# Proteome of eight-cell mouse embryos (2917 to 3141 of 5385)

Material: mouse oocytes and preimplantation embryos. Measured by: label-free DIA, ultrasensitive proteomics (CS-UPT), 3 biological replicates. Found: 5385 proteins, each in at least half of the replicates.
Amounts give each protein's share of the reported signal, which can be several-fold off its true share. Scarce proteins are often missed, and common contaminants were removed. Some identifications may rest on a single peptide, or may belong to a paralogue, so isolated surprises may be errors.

Cytochrome c oxidase assembly factor 3 homolog, mitochondrial (Coa3) [Q9D2R6]: 34 ppm; Beta-catenin-like protein 1 (Ctnnbl1) [Q9CWL8]: 34 ppm; Serine/threonine-protein kinase Sgk1 (Sgk1) [Q9WVC6]: 34 ppm; E3 ubiquitin-protein ligase synoviolin (Syvn1) [Q9DBY1]: 34 ppm; TBC1 domain family member 10A (Tbc1d10a) [P58802]: 34 ppm; 17S U2 SnRNP complex component HTATSF1 (Htatsf1) [Q8BGC0]: 34 ppm; InaD-like protein (Patj) [Q63ZW7]: 34 ppm; Oligoribonuclease, mitochondrial (Rexo2) [Q9D8S4]: 34 ppm; Kinesin-like protein KIF18B (Kif18b) [Q6PFD6]: 34 ppm; Hexokinase-2 (Hk2) [O08528]: 34 ppm; Ras-related protein Rap-2b (Rap2b) [P61226]: 33 ppm; Dolichyl-phosphate beta-glucosyltransferase (Alg5) [Q9DB25]: 33 ppm; Pyridoxal phosphate phosphatase PHOSPHO2 (Phospho2) [Q9D9M5]: 33 ppm; Vacuole membrane protein 1 (Vmp1) [Q99KU0]: 33 ppm; V-type proton ATPase 116 kDa subunit a 2 (Atp6v0a2) [P15920]: 33 ppm; Hydroxyacylglutathione hydrolase, mitochondrial (Hagh) [Q99KB8]: 33 ppm; 2',5'-phosphodiesterase 12 (Pde12) [Q3TIU4]: 33 ppm; Transport and Golgi organization protein 1 homolog (Mia3) [Q8BI84]: 33 ppm; DNA replication factor Cdt1 (Cdt1) [Q8R4E9]: 33 ppm; N-acetylaspartylglutamate synthase A (Rimkla) [Q6PFX8]: 33 ppm; Mitochondrial fission regulator 1-like (Mtfr1l) [Q9CWE0]: 33 ppm; BLOC-2 complex member HPS6 (Hps6) [Q8BLY7]: 33 ppm; THO complex subunit 5 homolog (Thoc5) [Q8BKT7]: 33 ppm; Dolichyl-diphosphooligosaccharide--protein glycosyltransferase subunit MAGT1 (Magt1) [Q9CQY5]: 33 ppm.
Ubiquitin-conjugating enzyme E2 A (Ube2a) [Q9Z255]: 33 ppm; Ubiquitin domain-containing protein 1 (Ubtd1) [Q91WB7]: 33 ppm; Signal peptidase complex subunit 3 (Spcs3) [Q6ZWQ7]: 33 ppm; Nuclear transcription factor Y subunit gamma (Nfyc) [P70353]: 33 ppm; E3 ubiquitin-protein ligase UBR5 (Ubr5) [Q80TP3]: 33 ppm; Cytochrome c oxidase subunit 7A2, mitochondrial (Cox7a2) [P48771]: 33 ppm; U3 small nucleolar RNA-associated protein NOL7 (Nol7) [Q9D7Z3]: 33 ppm; RNA-binding protein 15 (Rbm15) [Q0VBL3]: 33 ppm; Glycolipid transfer protein (Gltp) [Q9JL62]: 33 ppm; Solute carrier family 12 member 6 (Slc12a6) [Q924N4]: 33 ppm; NADH dehydrogenase [ubiquinone] iron-sulfur protein 5 (Ndufs5) [Q99LY9]: 33 ppm; Mitochondrial intermediate peptidase (Mipep) [A6H611]: 33 ppm; CGG triplet repeat-binding protein 1 (Cggbp1) [Q8BHG9]: 33 ppm; DNA-directed RNA polymerase I subunit RPA1 (Polr1a) [O35134]: 33 ppm; Rab GTPase-binding effector protein 2 (Rabep2) [Q91WG2]: 33 ppm; Bcl-2-like protein 11 (Bcl2l11) [O54918]: 33 ppm; Integrator complex assembly factor BRAT1 (Brat1) [Q8C3R1]: 33 ppm; Sphingosine-1-phosphate phosphatase 1 (Sgpp1) [Q9JI99]: 33 ppm; Intermembrane lipid transfer protein VPS13C (Vps13c) [Q8BX70]: 33 ppm; Ribosome biogenesis protein NOP53 (Nop53) [Q8BK35]: 33 ppm; Short-chain dehydrogenase/reductase 3 (Dhrs3) [O88876]: 33 ppm; Protein mono-ADP-ribosyltransferase TIPARP (Tiparp) [Q8C1B2]: 33 ppm; RNA demethylase ALKBH5 (Alkbh5) [Q3TSG4]: 33 ppm; CDK5 regulatory subunit-associated protein 3 (Cdk5rap3) [Q99LM2]: 33 ppm.
Ethanolamine-phosphate cytidylyltransferase (Pcyt2) [Q922E4]: 33 ppm; Integrator complex subunit 13 (IntS13) [Q8QZV7]: 33 ppm; Sodium-dependent phosphate transport protein 2B (Slc34a2) [Q9DBP0]: 33 ppm; Gasdermin-A (Gsdma) [Q9EST1]: 32 ppm; Protein RRP5 homolog (Pdcd11) [Q6NS46]: 32 ppm; Triple QxxK/R motif-containing protein (Triqk) [B2B9E1]: 32 ppm; DNA-directed RNA polymerase II subunit RPB3 (Polr2c) [P97760]: 32 ppm; Ubiquitin-associated and SH3 domain-containing protein B (Ubash3b) [Q8BGG7]: 32 ppm; Dynein axonemal light chain 4 (Dnal4) [Q9DCM4]: 32 ppm; Intermembrane lipid transfer protein VPS13A (Vps13a) [Q5H8C4]: 32 ppm; Sperm-associated antigen 7 (Spag7) [Q7TNE3]: 32 ppm; Ran-binding protein 9 (Ranbp9) [P69566]: 32 ppm; DNA (cytosine-5)-methyltransferase 3A (Dnmt3a) [O88508]: 32 ppm; Large ribosomal subunit protein mL39 (Mrpl39) [Q9JKF7]: 32 ppm; Galectin-like protein 2 (Lgalsl2) [Q7TPX9]: 32 ppm; Ras-related protein Rab-23 (Rab23) [P35288]: 32 ppm; Zinc finger CCCH domain-containing protein 18 (Zc3h18) [Q0P678]: 32 ppm; Endoplasmic reticulum-Golgi intermediate compartment protein 2 (Ergic2) [Q9CR89]: 32 ppm; Protein argonaute-3 (Ago3) [Q8CJF9]: 32 ppm; c-Myc-binding protein (Mycbp) [Q9EQS3]: 32 ppm; Murinoglobulin-1 (Mug1) [P28665]: 32 ppm; Microtubule-associated protein 1S (Map1s) [Q8C052]: 32 ppm; Choline-phosphate cytidylyltransferase B (Pcyt1b) [Q811Q9]: 32 ppm; BTB/POZ domain-containing protein 1 (Btbd1) [P58544]: 32 ppm.
NAD-dependent protein lipoamidase sirtuin-4, mitochondrial (Sirt4) [Q8R216]: 32 ppm; Ubiquitin-conjugating enzyme E2 C (Ube2c) [Q9D1C1]: 32 ppm; Enhancer of rudimentary homolog (Erh) [P84089]: 32 ppm; E3 ubiquitin-protein ligase RNF14 (Rnf14) [Q9JI90]: 32 ppm; Histone H2B type 1-K (H2bc12) [Q8CGP1]: 32 ppm, detected in 2 of 3; Plasma membrane calcium-transporting ATPase 4 (Atp2b4) [Q6Q477]: 32 ppm; Clustered mitochondria protein homolog (Cluh) [Q5SW19]: 32 ppm; RNA polymerase-associated protein LEO1 (Leo1) [Q5XJE5]: 32 ppm; Formin-binding protein 4 (Fnbp4) [Q6ZQ03]: 32 ppm; ADP-ribosylhydrolase ARH3 (Adprs) [Q8CG72]: 32 ppm; ER membrane protein complex subunit 2 (Emc2) [Q9CRD2]: 32 ppm; Phosphatidylinositol-binding clathrin assembly protein (Picalm) [Q7M6Y3]: 32 ppm; UDP-galactose translocator (Slc35a2) [Q9R0M8]: 32 ppm; Transport and Golgi organization 2 homolog (Tango2) [P54797]: 32 ppm; Oxidation resistance protein 1 (Oxr1) [Q4KMM3]: 32 ppm; E3 ubiquitin-protein ligase Itchy (Itch) [Q8C863]: 31 ppm; ARF GTPase-activating protein GIT1 (Git1) [Q68FF6]: 31 ppm; Synaptojanin-2-binding protein (Synj2bp) [Q9D6K5]: 31 ppm; CD151 antigen (Cd151) [O35566]: 31 ppm; ATP synthase F(0) complex subunit k, mitochondrial (Atp5mk) [Q78IK2]: 31 ppm; Protein OS-9 (Os9) [Q8K2C7]: 31 ppm; Aspartyl/asparaginyl beta-hydroxylase (Asph) [Q8BSY0]: 31 ppm; Ras-related protein Rab-8B (Rab8b) [P61028]: 31 ppm; HIG1 domain family member 1A, mitochondrial (Higd1a) [Q9JLR9]: 31 ppm.
Catalase (Cat) [P24270]: 31 ppm; DnaJ homolog subfamily B member 14 (Dnajb14) [Q149L6]: 31 ppm; Protein adenylyltransferase FICD (Ficd) [Q8BIX9]: 31 ppm; E3 ubiquitin-protein ligase RNF213 (Rnf213) [E9Q555]: 31 ppm; N-acetylgalactosamine kinase (Galk2) [Q68FH4]: 31 ppm; Bromodomain adjacent to zinc finger domain protein 1A (Baz1a) [O88379]: 31 ppm; Large subunit GTPase 1 homolog (Lsg1) [Q3UM18]: 31 ppm; Sigma intracellular receptor 2 (Tmem97) [Q8VD00]: 31 ppm, detected in 2 of 3; DNA ligase 4 (Lig4) [Q8BTF7]: 31 ppm; Nascent polypeptide-associated complex subunit alpha, muscle-specific form (Naca) [P70670]: 31 ppm; CTTNBP2 N-terminal-like protein (Cttnbp2nl) [Q99LJ0]: 31 ppm; Large ribosomal subunit protein mL45 (Mrpl45) [Q9D0Q7]: 31 ppm; Ubiquitin carboxyl-terminal hydrolase 30 (Usp30) [Q3UN04]: 31 ppm; Ribosome biogenesis protein BOP1 (Bop1) [P97452]: 31 ppm; Tubby-related protein 3 (Tulp3) [O88413]: 31 ppm; Peroxisomal membrane protein PEX16 (Pex16) [Q91XC9]: 31 ppm; [Pyruvate dehydrogenase (acetyl-transferring)] kinase isozyme 1, mitochondrial (Pdk1) [Q8BFP9]: 31 ppm; Putative RNA-binding protein Luc7-like 1 (Luc7l) [Q9CYI4]: 31 ppm; NAD(P)H oxidoreductase RTN4IP1, mitochondrial (Rtn4ip1) [Q924D0]: 31 ppm; Sphingosine kinase 2 (Sphk2) [Q9JIA7]: 31 ppm; ADP-ribosylation factor 4 (Arf4) [P61750]: 31 ppm; Signal recognition particle subunit SRP68 (Srp68) [Q8BMA6]: 31 ppm; Thioredoxin domain-containing protein 2 (Txndc2) [Q6P902]: 31 ppm; Sodium/hydrogen exchanger 8 (Slc9a8) [Q8R4D1]: 31 ppm.
Protein yippee-like 2 (Ypel2/Ypel1) [Q65Z95]: 31 ppm; U3 small nucleolar ribonucleoprotein protein IMP3 (Imp3) [Q921Y2]: 31 ppm; RNA-binding protein EWS (Ewsr1) [Q61545]: 31 ppm; MOB kinase activator 2 (Mob2) [Q8VI63]: 31 ppm; Sodium-dependent multivitamin transporter (Slc5a6) [Q5U4D8]: 31 ppm; Striatin-4 (Strn4) [P58404]: 31 ppm; Acyl-coenzyme A thioesterase 1 (Acot1) [O55137]: 31 ppm; Alanyl-tRNA editing protein Aarsd1 (Aarsd1) [Q3THG9]: 31 ppm; Coxsackievirus and adenovirus receptor homolog (Cxadr) [P97792]: 31 ppm; Adenylosuccinate synthetase isozyme 1 (Adss1) [P28650]: 31 ppm; Ectonucleoside triphosphate diphosphohydrolase 2 (Entpd2) [O55026]: 31 ppm; Katanin p60 ATPase-containing subunit A1 (Katna1) [Q9WV86]: 31 ppm; Mitochondrial outer membrane protein SLC25A46 (Slc25a46) [Q9CQS4]: 31 ppm; Ubiquitin conjugation factor E4 A (Ube4a) [E9Q735]: 31 ppm; Trafficking protein particle complex subunit 9 (Trappc9) [Q3U0M1]: 31 ppm; Protein FAM177A1 (Fam177a1) [Q8BR63]: 31 ppm; (Lyso)-N-acylphosphatidylethanolamine lipase (Abhd4) [Q8VD66]: 31 ppm; Hsp90 co-chaperone Cdc37-like 1 (Cdc37l1) [Q9CZP7]: 31 ppm; Ferritin light chain 1 (Ftl1) [P29391]: 31 ppm; Sorting nexin-4 (Snx4) [Q91YJ2]: 31 ppm; F-box only protein 22 (Fbxo22) [Q78JE5]: 31 ppm; YEATS domain-containing protein 4 (Yeats4) [Q9CR11]: 31 ppm; Piwi-like protein 1 (Piwil1) [Q9JMB7]: 31 ppm; Phospholysine phosphohistidine inorganic pyrophosphate phosphatase (Lhpp) [Q9D7I5]: 31 ppm.
Prenylcysteine oxidase 1-like (Pcyox1l) [Q8C7K6]: 31 ppm; Signal peptide peptidase (Hm13) [Q9D8V0]: 30 ppm; Kelch-like protein 12 (Klhl12) [Q8BZM0]: 30 ppm; cGMP-inhibited 3',5'-cyclic phosphodiesterase 3A (Pde3a) [Q9Z0X4]: 30 ppm; Myosin-14 (Myh14) [Q6URW6]: 30 ppm; H(+)/Cl(-) exchange transporter 5 (Clcn5) [Q9WVD4]: 30 ppm; C-terminal-binding protein 1 (Ctbp1) [O88712]: 30 ppm; BMP-2-inducible protein kinase (Bmp2k) [Q91Z96]: 30 ppm; Nuclear pore glycoprotein p62 (Nup62) [Q63850]: 30 ppm; Mitochondrial coenzyme A diphosphatase NUDT8 (Nudt8) [Q9CR24]: 30 ppm; Phosphatidylinositol 4-phosphate 5-kinase type-1 alpha (Pip5k1a) [P70182]: 30 ppm; Myogenesis-regulating glycosidase (Myorg) [Q69ZQ1]: 30 ppm; Endoplasmic reticulum junction formation protein lunapark (Lnpk) [Q7TQ95]: 30 ppm; Nucleolar protein 12 (Nol12) [Q8BG17]: 30 ppm; F-box/SPRY domain-containing protein 1 (Fbxo45) [Q8K3B1]: 30 ppm; Long-chain fatty acid transport protein 1 (Slc27a1) [Q60714]: 30 ppm; Pre-mRNA-processing factor 39 (Prpf39) [Q8K2Z2]: 30 ppm; F-box only protein 38 (Fbxo38) [Q8BMI0]: 30 ppm; RNA polymerase I-specific transcription initiation factor RRN3 (Rrn3) [B2RS91]: 30 ppm; Syntaxin-binding protein 1 (Stxbp1) [O08599]: 30 ppm; Serine/threonine-protein kinase TAO1 (Taok1) [Q5F2E8]: 30 ppm; Snurportin-1 (Snupn) [Q80W37]: 30 ppm; Zygote arrest protein 1 (Zar1) [Q80SU3]: 30 ppm; RAB7A-interacting MON1-CCZ1 complex subunit 1 (Rimoc1) [Q8BR90]: 30 ppm.
Replication factor C subunit 5 (Rfc5) [Q9D0F6]: 30 ppm; Glypican-4 (Gpc4) [P51655]: 30 ppm; FMR1-interacting protein NUFIP1 (Nufip1) [Q9QXX8]: 30 ppm; Serine/threonine-protein kinase 38 (Stk38) [Q91VJ4]: 30 ppm; Tetraspanin-6 (Tspan6) [O70401]: 30 ppm; Lysosomal dipeptide transporter MFSD1 (Mfsd1) [Q9DC37]: 30 ppm; Biogenesis of lysosome-related organelles complex 1 subunit 3 (Bloc1s3) [Q5U5M8]: 30 ppm; cAMP-dependent protein kinase type II-alpha regulatory subunit (Prkar2a) [P12367]: 30 ppm; Regulator of G-protein signaling 10 (Rgs10) [Q9CQE5]: 30 ppm; Actin-related protein 5 (Actr5) [Q80US4]: 30 ppm; Paraspeckle component 1 (Pspc1) [Q8R326]: 30 ppm; Probable E3 ubiquitin-protein ligase HERC4 (Herc4) [Q6PAV2]: 30 ppm; Protein disulfide-isomerase A5 (Pdia5) [Q921X9]: 30 ppm; WD repeat-containing protein 3 (Wdr3) [Q8BHB4]: 30 ppm; Putative E3 ubiquitin-protein ligase UBR7 (Ubr7) [Q8BU04]: 30 ppm; Divergent protein kinase domain 1A (Dipk1a) [Q9D6I7]: 30 ppm; 1-acyl-sn-glycerol-3-phosphate acyltransferase beta (Agpat2) [Q8K3K7]: 30 ppm; TRIO and F-actin-binding protein (Triobp) [Q99KW3]: 30 ppm; RAF proto-oncogene serine/threonine-protein kinase (Raf1) [Q99N57]: 30 ppm; Mitotic checkpoint serine/threonine-protein kinase BUB1 (Bub1) [O08901]: 30 ppm; PRA1 family protein 2 (Praf2) [Q9JIG8]: 30 ppm; Alpha-adducin (Add1) [Q9QYC0]: 30 ppm; Double-stranded RNA-binding protein Staufen homolog 1 (Stau1) [Q9Z108]: 30 ppm; Protein CutA (Cuta) [Q9CQ89]: 30 ppm.
Elongin-A (Eloa) [Q8CB77]: 30 ppm; 2,4-dienoyl-CoA reductase [(3E)-enoyl-CoA-producing], mitochondrial (Decr1) [Q9CQ62]: 30 ppm; GTPase IMAP family member 6 (Gimap6) [Q8K349]: 30 ppm; Large ribosomal subunit protein mL64 (Gadd45gip1) [Q9CR59]: 30 ppm; RNA-binding motif protein, X chromosome (Rbmx) [Q9WV02]: 30 ppm; B-cell CLL/lymphoma 7 protein family member C (Bcl7c) [O08664]: 30 ppm; Tubulin-folding cofactor B (Tbcb) [Q9D1E6]: 30 ppm; Rho guanine nucleotide exchange factor TIAM1 (Tiam1) [Q60610]: 30 ppm; Lon protease homolog 2, peroxisomal (Lonp2) [Q9DBN5]: 30 ppm; Ribosomal protein S6 kinase beta-2 (Rps6kb2) [Q9Z1M4]: 30 ppm; Histone H3-like centromeric protein A (Cenpa) [O35216]: 30 ppm; B-cell receptor-associated protein 29 (Bcap29) [Q61334]: 30 ppm; Protein MIX23 (Mix23) [Q8R3Q6]: 29 ppm; Apoptosis regulator BAX (Bax) [Q07813]: 29 ppm; Dual specificity mitogen-activated protein kinase kinase 7 (Map2k7) [Q8CE90]: 29 ppm; Glutathione peroxidase 3 (Gpx3) [P46412]: 29 ppm; Beclin-1 (Becn1) [O88597]: 29 ppm; BUB3-interacting and GLEBS motif-containing protein ZNF207 (Znf207) [Q9JMD0]: 29 ppm; Putative RNA-binding protein Luc7-like 2 (Luc7l2) [Q7TNC4]: 29 ppm; Synaptogyrin-1 (Syngr1) [O55100]: 29 ppm; SH2 domain-containing protein 3C (Sh2d3c) [Q9QZS8]: 29 ppm; ATP-dependent DNA/RNA helicase DHX36 (Dhx36) [Q8VHK9]: 29 ppm; NADH dehydrogenase [ubiquinone] 1 alpha subcomplex assembly factor 2 (Ndufaf2) [Q59J78]: 29 ppm; Type 1 phosphatidylinositol 4,5-bisphosphate 4-phosphatase (Pip4p1) [Q3TWL2]: 29 ppm.
U5 small nuclear ribonucleoprotein 40 kDa protein (Snrnp40) [Q6PE01]: 29 ppm; GTP-binding protein Rheb (Rheb) [Q921J2]: 29 ppm; Phenylalanine--tRNA ligase, mitochondrial (Fars2) [Q99M01]: 29 ppm; Nucleolar protein 9 (Nop9) [Q8BMC4]: 29 ppm; Cytochrome P450 2S1 (Cyp2s1) [Q9DBX6]: 29 ppm; U3 small nucleolar RNA-associated protein 25 homolog (Utp25) [Q8BTT6]: 29 ppm; Protein phosphatase 1L (Ppm1l) [Q8BHN0]: 29 ppm; ER membrane protein complex subunit 5 (Mmgt1) [Q8K273]: 29 ppm; Cytochrome b-c1 complex subunit 6, mitochondrial (Uqcrh) [P99028]: 29 ppm.